## Proteome of a diploid wine yeast (Saccharomyces cerevisiae) grown in a glycerol–phenylalanine–threonine medium [1-255 of 3583]

A diploid wine strain of baker's yeast was grown in a defined medium based on glycerol, phenylalanine and threonine. A genome-scale metabolic model was used to pick this medium as a selection environment in which faster growth would be linked to pathways that supply aromatic aroma compounds such as phenylethyl alcohol. The cells are the unevolved parental strain, and whole-cell protein was measured.

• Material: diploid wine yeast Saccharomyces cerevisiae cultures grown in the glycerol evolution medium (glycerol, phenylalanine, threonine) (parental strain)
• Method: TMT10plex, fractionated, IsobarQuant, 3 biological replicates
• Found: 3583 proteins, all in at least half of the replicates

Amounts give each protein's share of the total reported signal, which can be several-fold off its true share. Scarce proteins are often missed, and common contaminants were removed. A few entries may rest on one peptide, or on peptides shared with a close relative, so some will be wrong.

Pyruvate kinase 1 (CDC19) [P00549]: 0.67%; Acetyl-CoA carboxylase (ACC1) [Q00955]: 0.6%; Elongation factor 1-alpha (TEF1) [P02994]: 0.56%; Multifunctional protein URA2 (URA2) [P07259]: 0.5%; Fatty acid synthase subunit beta (FAS1) [P07149]: 0.49%; Elongation factor 2 (EFT1) [P32324]: 0.48%; Mitochondrial outer membrane protein OM45 (OM45) [P16547]: 0.47%; Fatty acid synthase subunit alpha (FAS2) [P19097]: 0.4%; Protein HBT1 (HBT1) [Q07653]: 0.39%; Potassium-activated aldehyde dehydrogenase, mitochondrial (ALD4) [P46367]: 0.38%; Acetyl-coenzyme A synthetase 1 (ACS1) [Q01574]: 0.37%; Enolase 1 (ENO1) [P00924]: 0.35%; Eisosome protein 1 (EIS1) [Q05050]: 0.33%; 5-methyltetrahydropteroyltriglutamate--homocysteine methyltransferase (MET6) [P05694]: 0.32%; ATP synthase subunit alpha, mitochondrial (ATP1) [P07251]: 0.31%; Transketolase 2 (TKL2) [P33315]: 0.31%; Large ribosomal subunit protein uL3 (RPL3) [P14126]: 0.31%; Small ribosomal subunit protein eS4A (RPS4A) [P0CX35]: 0.3%; Phosphoglycerate kinase (PGK1) [P00560]: 0.29%; Catalase T (CTT1) [P06115]: 0.28%; Alcohol dehydrogenase 2 (ADH2) [P00331]: 0.28%; Dihydrolipoyl dehydrogenase, mitochondrial (LPD1) [P09624]: 0.27%; Pyruvate decarboxylase isozyme 1 (PDC1) [P06169]: 0.26%; Phosphoglycerate mutase 1 (GPM1) [P00950]: 0.26%; Heat shock protein 104 (HSP104) [P31539]: 0.26%; Pyruvate decarboxylase isozyme 3 (PDC6) [P26263]: 0.25%; Alpha-mannosidase (AMS1) [P22855]: 0.25%; Uncharacterized protein YGR130C (YGR130C) [P53278]: 0.24%; Large ribosomal subunit protein uL13B (RPL16B) [P26785]: 0.23%; Protein SCP160 (SCP160) [P06105]: 0.23%.
Transaldolase (TAL1) [P15019]: 0.23%; Small ribosomal subunit protein uS19 (RPS15) [Q01855]: 0.23%; Eukaryotic translation initiation factor 3 subunit A (RPG1) [P38249]: 0.22%; Sphingolipid long chain base-responsive protein LSP1 (LSP1) [Q12230]: 0.22%; Large ribosomal subunit protein eL21A (RPL21A) [Q02753]: 0.22%; Glycerol-3-phosphate dehydrogenase, mitochondrial (GUT2) [P32191]: 0.22%; Large ribosomal subunit protein uL18 (RPL5) [P26321]: 0.22%; Glutamate--tRNA ligase, cytoplasmic (GUS1) [P46655]: 0.21%; Aconitate hydratase, mitochondrial (ACO1) [P19414]: 0.21%; Transaldolase NQM1 (NQM1) [P53228]: 0.21%; Fructose-bisphosphate aldolase (FBA1) [P14540]: 0.21%; Homocysteine/cysteine synthase (MET17) [P06106]: 0.21%; Cystathionine beta-synthase (CYS4) [P32582]: 0.21%; Trehalose synthase complex regulatory subunit TSL1 (TSL1) [P38427]: 0.21%; Small ribosomal subunit protein uS3 (RPS3) [P05750]: 0.21%; Polyadenylate-binding protein, cytoplasmic and nuclear (PAB1) [P04147]: 0.21%; 26S proteasome regulatory subunit RPN2 (RPN2) [P32565]: 0.21%; Meiotic sister chromatid recombination protein 1 (MSC1) [Q03104]: 0.21%; Nuclear segregation protein BFR1 (BFR1) [P38934]: 0.21%; Phosphate metabolism protein 7 (PHM7) [Q12252]: 0.2%; ATP-dependent 6-phosphofructokinase subunit alpha (PFK1) [P16861]: 0.2%; ATP-dependent RNA helicase eIF4A (TIF1) [P10081]: 0.2%; Glycine--tRNA ligase 1, mitochondrial (GRS1) [P38088]: 0.2%; Glutamine--tRNA ligase (GLN4) [P13188]: 0.19%; Dihydrolipoyllysine-residue acetyltransferase component of pyruvate dehydrogenase complex, mitochondrial (LAT1) [P12695]: 0.19%; Tricalbin-3 (TCB3) [Q03640]: 0.19%; Small ribosomal subunit protein RACK1 (ASC1) [P38011]: 0.19%; ATP-dependent 6-phosphofructokinase subunit beta (PFK2) [P16862]: 0.19%; Reticulon-like protein 2 (RTN2) [Q12443]: 0.19%; Protein PET10 (PET10) [P36139]: 0.18%.
Alcohol dehydrogenase 1 (ADH1) [P00330]: 0.18%; V-type proton ATPase catalytic subunit A (VMA1) [P17255]: 0.18%; Small ribosomal subunit protein eS6A (RPS6A) [P0CX37]: 0.18%; Large ribosomal subunit protein uL16 (RPL10) [P41805]: 0.18%; Aspartate--tRNA ligase, cytoplasmic (DPS1) [P04802]: 0.18%; Glucose-6-phosphate isomerase (PGI1) [P12709]: 0.18%; Large ribosomal subunit protein eL20A (RPL20A) [P0CX23]: 0.18%; Heat shock protein STI1 (STI1) [P15705]: 0.18%; Suppressor protein STM1 (STM1) [P39015]: 0.18%; Clathrin heavy chain (CHC1) [P22137]: 0.18%; Carnitine O-acetyltransferase, mitochondrial (CAT2) [P32796]: 0.17%; Heat shock protein homolog SSE2 (SSE2) [P32590]: 0.17%; Enolase 2 (ENO2) [P00925]: 0.17%; Heat shock protein homolog SSE1 (SSE1) [P32589]: 0.17%; Glycogen phosphorylase (GPH1) [P06738]: 0.17%; Import motor subunit, mitochondrial (SSC1) [P0CS90]: 0.17%; Aminopeptidase 2, mitochondrial (APE2) [P32454]: 0.17%; Small ribosomal subunit protein uS10 (RPS20) [P38701]: 0.17%; Mitochondrial import receptor subunit TOM70 (TOM70) [P07213]: 0.17%; Large ribosomal subunit protein eL18A (RPL18A) [P0CX49]: 0.16%; DNA-directed RNA polymerase II subunit RPB1 (RPO21) [P04050]: 0.16%; Heat shock protein 60, mitochondrial (HSP60) [P19882]: 0.16%; 12 kDa heat shock protein (HSP12) [P22943]: 0.16%; cAMP-dependent protein kinase regulatory subunit (BCY1) [P07278]: 0.16%; Large ribosomal subunit protein uL2A (RPL2A) [P0CX45]: 0.16%; Large ribosomal subunit protein eL14B (RPL14B) [P38754]: 0.16%; 6-phosphogluconate dehydrogenase, decarboxylating 2 (GND2) [P53319]: 0.16%; Triosephosphate isomerase (TPI1) [P00942]: 0.16%; Serine hydroxymethyltransferase, cytosolic (SHM2) [P37291]: 0.16%; DNA-directed RNA polymerase I subunit RPA190 (RPA190) [P10964]: 0.16%.
Large ribosomal subunit protein uL4A (RPL4A) [P10664]: 0.16%; Citrate synthase 3, mitochondrial (CIT3) [P43635]: 0.15%; Large ribosomal subunit protein uL1A (RPL1A) [P0CX43]: 0.15%; Homoserine dehydrogenase (HOM6) [P31116]: 0.15%; Heat shock protein 26 (HSP26) [P15992]: 0.15%; Ubiquitin-activating enzyme E1 1 (UBA1) [P22515]: 0.15%; NADPH-dependent aldose reductase GRE3 (GRE3) [P38715]: 0.15%; Valine--tRNA ligase, mitochondrial (VAS1) [P07806]: 0.15%; Eukaryotic translation initiation factor 5B (FUN12) [P39730]: 0.15%; Heat shock protein SSA3 (SSA3) [P09435]: 0.15%; Transketolase 1 (TKL1) [P23254]: 0.15%; Flavoprotein-like protein YCP4 (YCP4) [P25349]: 0.15%; Endoplasmic reticulum chaperone BiP (KAR2) [P16474]: 0.14%; Ribonucleoside-diphosphate reductase small chain 2 (RNR4) [P49723]: 0.14%; Large ribosomal subunit protein uL10 (RPP0) [P05317]: 0.14%; Peroxisomal hydratase-dehydrogenase-epimerase (FOX2) [Q02207]: 0.14%; ATP synthase subunit gamma, mitochondrial (ATP3) [P38077]: 0.14%; Eukaryotic peptide chain release factor GTP-binding subunit (SUP35) [P05453]: 0.14%; Translationally-controlled tumor protein homolog (TMA19) [P35691]: 0.14%; 2-oxoglutarate dehydrogenase, mitochondrial (KGD1) [P20967]: 0.14%; Pyruvate dehydrogenase E1 component subunit alpha, mitochondrial (PDA1) [P16387]: 0.14%; Transcription elongation factor SPT5 (SPT5) [P27692]: 0.14%; Leucine--tRNA ligase, cytoplasmic (CDC60) [P26637]: 0.14%; Gamma-glutamyl phosphate reductase (PRO2) [P54885]: 0.14%; Large ribosomal subunit protein uL24B (RPL26B) [P53221]: 0.14%; Serine--tRNA ligase, cytoplasmic (SES1) [P07284]: 0.14%; Glutamate synthase [NADH] (GLT1) [Q12680]: 0.14%; Protein ARG5,6, mitochondrial (ARG5,6) [Q01217]: 0.13%; Cerevisin (PRB1) [P09232]: 0.13%; Cytochrome b-c1 complex subunit 2, mitochondrial (QCR2) [P07257]: 0.13%.
UPF0659 protein YMR090W (YMR090W) [Q04304]: 0.13%; Ribonucleoside-diphosphate reductase small chain 1 (RNR2) [P09938]: 0.13%; Eukaryotic initiation factor 4F subunit p150 (TIF4631) [P39935]: 0.13%; Large ribosomal subunit protein uL5A (RPL11A) [P0C0W9]: 0.13%; Dihydrolipoyllysine-residue succinyltransferase component of 2-oxoglutarate dehydrogenase complex, mitochondrial (KGD2) [P19262]: 0.13%; Small ribosomal subunit protein uS13A (RPS18A) [P0CX55]: 0.13%; Uncharacterized oxidoreductase YJR096W (YJR096W) [P47137]: 0.13%; Succinate--CoA ligase [ADP-forming] subunit beta, mitochondrial (LSC2) [P53312]: 0.13%; Protein transport protein SEC24 (SEC24) [P40482]: 0.13%; ARS-binding factor 2, mitochondrial (ABF2) [Q02486]: 0.13%; Inorganic pyrophosphatase (IPP1) [P00817]: 0.13%; Phosphoglucomutase 2 (PGM2) [P37012]: 0.12%; Hydroxymethylglutaryl-CoA synthase (ERG13) [P54839]: 0.12%; Elongation factor 3B (HEF3) [P53978]: 0.12%; Large ribosomal subunit protein eL13B (RPL13B) [P40212]: 0.12%; Clustered mitochondria protein 1 (CLU1) [Q03690]: 0.12%; Succinate dehydrogenase [ubiquinone] flavoprotein subunit 2, mitochondrial (YJL045W) [P47052]: 0.12%; Bifunctional purine biosynthetic protein ADE5,7 (ADE57) [P07244]: 0.12%; Glyoxalase I (GLO1) [P50107]: 0.12%; Trehalose-phosphatase (TPS2) [P31688]: 0.12%; eIF-2-alpha kinase activator GCN1 (GCN1) [P33892]: 0.12%; Protease A inhibitor 3 (PAI3) [P01094]: 0.12%; NADPH-dependent alpha-keto amide reductase (YDL124W) [Q07551]: 0.12%; Delta-1-pyrroline-5-carboxylate dehydrogenase, mitochondrial (PUT2) [P07275]: 0.12%; tRNA-aminoacylation cofactor ARC1 (ARC1) [P46672]: 0.12%; Malate dehydrogenase, mitochondrial (MDH1) [P17505]: 0.12%; Heat shock protein 78, mitochondrial (HSP78) [P33416]: 0.12%; Fumarate hydratase, mitochondrial (FUM1) [P08417]: 0.12%; Long-chain-fatty-acid--CoA ligase 1 (FAA1) [P30624]: 0.12%; Dihydroxyacetone kinase 1 (DAK1) [P54838]: 0.12%.
Coatomer subunit beta (SEC26) [P41810]: 0.12%; Adenosylhomocysteinase (SAH1) [P39954]: 0.12%; UTP--glucose-1-phosphate uridylyltransferase (UGP1) [P32861]: 0.12%; Eukaryotic translation initiation factor 3 subunit C (NIP1) [P32497]: 0.12%; Phosphomannomutase (SEC53) [P07283]: 0.12%; Sulfite reductase [NADPH] subunit beta (MET5) [P47169]: 0.12%; ATP synthase subunit beta, mitochondrial (ATP2) [P00830]: 0.12%; RuvB-like protein 2 (RVB2) [Q12464]: 0.12%; S-(hydroxymethyl)glutathione dehydrogenase (SFA1) [P32771]: 0.11%; Fatty aldehyde dehydrogenase HFD1 (HFD1) [Q04458]: 0.11%; Isocitrate dehydrogenase [NADP] cytoplasmic (IDP2) [P41939]: 0.11%; Serine hydroxymethyltransferase, mitochondrial (SHM1) [P37292]: 0.11%; ATP synthase subunit d, mitochondrial (ATP7) [P30902]: 0.11%; Magnesium-activated aldehyde dehydrogenase, cytosolic (ALD6) [P54115]: 0.11%; Pentafunctional AROM polypeptide (ARO1) [P08566]: 0.11%; ADP-ribosylation factor-binding protein GGA1 (GGA1) [Q06336]: 0.11%; Aromatic amino acid aminotransferase 2 (ARO9) [P38840]: 0.11%; Eukaryotic translation initiation factor 3 subunit B (PRT1) [P06103]: 0.11%; Large ribosomal subunit protein uL23 (RPL25) [P04456]: 0.11%; Vacuolar protein sorting-associated protein 1 (VPS1) [P21576]: 0.11%; Uncharacterized protein YKL050C (YKL050C) [P35736]: 0.11%; Ketol-acid reductoisomerase, mitochondrial (ILV5) [P06168]: 0.11%; Cytochrome b-c1 complex subunit 1, mitochondrial (COR1) [P07256]: 0.11%; Small ribosomal subunit protein eS24A (RPS24A) [P0CX31]: 0.11%; Sulfite reductase [NADPH] flavoprotein component (MET10) [P39692]: 0.11%; Homoisocitrate dehydrogenase, mitochondrial (LYS12) [P40495]: 0.11%; Vacuolar aminopeptidase 1 (APE1) [P14904]: 0.11%; Cell division control protein 3 (CDC3) [P32457]: 0.11%; Aminopeptidase Y (APE3) [P37302]: 0.11%; Protein GVP36 (GVP36) [P40531]: 0.11%.
[NU+] prion formation protein 1 (NEW1) [Q08972]: 0.11%; Protein SEY1 (SEY1) [Q99287]: 0.11%; Protein SIP18 (SIP18) [P50263]: 0.11%; Citrate synthase, mitochondrial (CIT1) [P00890]: 0.11%; Glyceraldehyde-3-phosphate dehydrogenase 1 (TDH1) [P00360]: 0.11%; Large ribosomal subunit protein eL6B (RPL6B) [P05739]: 0.11%; Glycogen debranching enzyme (GDB1) [Q06625]: 0.11%; Reduced viability upon starvation protein 161 (RVS161) [P25343]: 0.11%; Peptidyl-prolyl cis-trans isomerase (CPR1) [P14832]: 0.1%; Nascent polypeptide-associated complex subunit beta-1 (EGD1) [Q02642]: 0.1%; Cell division control protein 48 (CDC48) [P25694]: 0.1%; Argininosuccinate synthase (ARG1) [P22768]: 0.1%; Elongation factor 1-gamma 1 (CAM1) [P29547]: 0.1%; Large ribosomal subunit protein eL19A (RPL19A) [P0CX82]: 0.1%; Uncharacterized protein YMR196W (YMR196W) [Q04336]: 0.1%; Small ribosomal subunit protein eS8A (RPS8A) [P0CX39]: 0.1%; Sterol 24-C-methyltransferase ERG6 (ERG6) [P25087]: 0.1%; Acetyl-CoA hydrolase (ACH1) [P32316]: 0.1%; Cytosolic neutral trehalase (NTH1) [P32356]: 0.1%; Actin-binding protein (ABP1) [P15891]: 0.1%; Altered inheritance of mitochondria protein 41, mitochondrial (AIM41) [Q12032]: 0.1%; H/ACA ribonucleoprotein complex subunit CBF5 (CBF5) [P33322]: 0.1%; rRNA biogenesis protein RRP5 (RRP5) [Q05022]: 0.1%; Non-selective voltage-gated ion channel 1 (POR1) [P04840]: 0.1%; Transcription elongation factor SPT6 (SPT6) [P23615]: 0.1%; Enoyl-[acyl-carrier-protein] reductase, mitochondrial (ETR1) [P38071]: 0.1%; Uncharacterized glycosyl hydrolase YBR056W (YBR056W) [P38081]: 0.1%; Small ribosomal subunit protein uS17A (RPS11A) [P0CX47]: 0.1%; Asparagine--tRNA ligase, cytoplasmic (DED81) [P38707]: 0.1%; Putative glucokinase-2 (EMI2) [Q04409]: 0.1%.
Threonine synthase (THR4) [P16120]: 0.1%; Bifunctional purine biosynthesis protein ADE17 (ADE17) [P38009]: 0.1%; Fumarate reductase 1 (FRD1) [P32614]: 0.1%; V-type proton ATPase subunit B (VMA2) [P16140]: 0.1%; Glutamate decarboxylase (GAD1) [Q04792]: 0.1%; Cu(2+) suppressing and bleomycin sensitive protein 1 (CUB1) [Q08977]: 0.1%; Glutathione S-transferase 1 (GTT1) [P40582]: 0.1%; Uncharacterized vacuolar membrane protein YNL115C (YNL115C) [P53925]: 0.099%; Mitochondrial escape protein 2 (YME2) [P32843]: 0.099%; Arginine--tRNA ligase, cytoplasmic (YDR341C) [Q05506]: 0.099%; Malate dehydrogenase, peroxisomal (MDH3) [P32419]: 0.099%; Altered inheritance of mitochondria protein 9, mitochondrial (AIM9) [P40053]: 0.098%; Respiratory growth induced protein 2 (RGI2) [P40188]: 0.098%; Nucleolar protein 58 (NOP58) [Q12499]: 0.097%; Eukaryotic translation initiation factor 5A-1 (HYP2) [P23301]: 0.097%; Phenylalanine--tRNA ligase alpha subunit (FRS2) [P15625]: 0.097%; Probable 2-methylcitrate dehydratase (PDH1) [Q12428]: 0.096%; Alanine--tRNA ligase, mitochondrial (ALA1) [P40825]: 0.096%; Alcohol dehydrogenase 3, mitochondrial (ADH3) [P07246]: 0.096%; Phosphoribosylaminoimidazole carboxylase (ADE2) [P21264]: 0.096%; Glucose-6-phosphate 1-dehydrogenase (ZWF1) [P11412]: 0.095%; Glutathione peroxidase-like peroxiredoxin HYR1 (HYR1) [P40581]: 0.094%; Putative pyridoxal reductase (YPR127W) [Q06494]: 0.094%; ATP-dependent RNA helicase DBP1 (DBP1) [P24784]: 0.094%; Multiprotein-bridging factor 1 (MBF1) [O14467]: 0.094%; L-2-aminoadipate reductase (LYS2) [P07702]: 0.094%; 1,4-alpha-glucan-branching enzyme (GLC3) [P32775]: 0.094%; Threonine--tRNA ligase, cytoplasmic (THS1) [P04801]: 0.094%; Ras-related protein SEC4 (SEC4) [P07560]: 0.093%; Lon protease homolog, mitochondrial (PIM1) [P36775]: 0.093%.
Acyl-coenzyme A oxidase (POX1) [P13711]: 0.093%; Elongation factor 3A (YEF3) [P16521]: 0.092%; 3-isopropylmalate dehydratase (LEU1) [P07264]: 0.092%; ATP synthase subunit 5, mitochondrial (ATP5) [P09457]: 0.092%; Carnitine O-acetyltransferase YAT2 (YAT2) [P40017]: 0.092%; EH domain-containing and endocytosis protein 1 (EDE1) [P34216]: 0.092%; Actin (ACT1) [P60010]: 0.092%; Glucose-6-phosphate 1-epimerase (YMR099C) [Q03161]: 0.092%; Small ribosomal subunit protein eS1B (RPS1B) [P23248]: 0.091%; Actin cytoskeleton-regulatory complex protein SLA1 (SLA1) [P32790]: 0.091%; D-arabinose dehydrogenase [NAD(P)+] heavy chain (ARA1) [P38115]: 0.091%; Replication factor A protein 1 (RFA1) [P22336]: 0.091%; Mannose-1-phosphate guanyltransferase (PSA1) [P41940]: 0.091%; Glyoxylate reductase 1 (GOR1) [P53839]: 0.09%; Adenylate kinase (ADK1) [P07170]: 0.09%.

Proteins of non-fermentative metabolism appear near the top, including mitochondrial glycerol-3-phosphate dehydrogenase GUT2, alcohol dehydrogenase ADH2, aldehyde dehydrogenase ALD4 and catalase CTT1. The very large lipogenic enzymes ACC1, FAS1 and FAS2 rank high, which may partly reflect that summed peptide signal favours large proteins that yield many peptides.